## Nipsnap homolog 3A (C. elegans) (Nipsnap3b), Rattus norvegicus

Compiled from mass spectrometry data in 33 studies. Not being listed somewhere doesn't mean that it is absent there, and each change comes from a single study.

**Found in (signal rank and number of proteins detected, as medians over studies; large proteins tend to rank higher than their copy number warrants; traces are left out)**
- cultured neuronal cells: no. 440 of 6300 (1 study)
- ovary: no. 720 of 2400 (1 study)
- PC12 cells: no. 910 of 3600 (1 study)
- liver: no. 1100 of 3600 (6 studies, 550 to 1600)
- liver microtissues: no. 590 of 880 (1 study)
- frontal cortex: no. 2000 of 6700 (1 study)
- R28 cells: no. 1600 of 4200 (1 study)
- INS-1 cells: no. 1800 of 5000 (1 study)
- prostate: no. 1600 of 3900 (1 study)
- thymus: no. 1700 of 3800 (1 study)
- cortical neurons: no. 1600 of 3300 (2 studies, 1200 to 2000)
- brain: no. 2200 of 6100 (2 studies, 2100 to 2300)
- medial prefrontal cortex: no. 1900 of 4500 (1 study)
- neocortex: no. 1700 of 3300 (1 study)
- INS-1E cells: no. 1600 of 2500 (1 study)
- hippocampus: no. 2400 of 4600 (6 studies, 1100 to 3700)
- astrocytes: no. 2300 of 3700 (1 study)
- medial amygdala: no. 2600 of 4500 (1 study)
- nucleus accumbens: no. 2900 of 4600 (1 study)
- primitive heart tube: no. 3800 of 7100 (1 study)
- heart primordium: no. 4600 of 7200 (1 study)
- neurointermediate lobe of pituitary: no. 4600 of 7000 (1 study)

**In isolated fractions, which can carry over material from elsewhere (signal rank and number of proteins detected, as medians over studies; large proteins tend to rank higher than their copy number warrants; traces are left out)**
- hippocampus, synaptoneurosomes: no. 690 of 3800 (1 study)
- frontal cortex, synaptosomes: no. 1400 of 6700 (1 study)

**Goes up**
- neonatal rat ventricular myocytes in culture | Tbx18 transduction vs GFP transduction | 1.6× (n=5)

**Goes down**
- membrane-enriched fraction of rat L6 myoblast cell line differentiated into myotubes | 1 day of differentiation vs undifferentiated myoblasts | 1.4× (n=3)
- membrane-enriched fraction of rat L6 myoblast cell line differentiated into myotubes | 3 days of differentiation vs undifferentiated myoblasts | 1.8× (n=3)
- membrane-enriched fraction of rat L6 myoblast cell line differentiated into myotubes | 7-day myotubes vs undifferentiated myoblasts | 2.1× (n=3)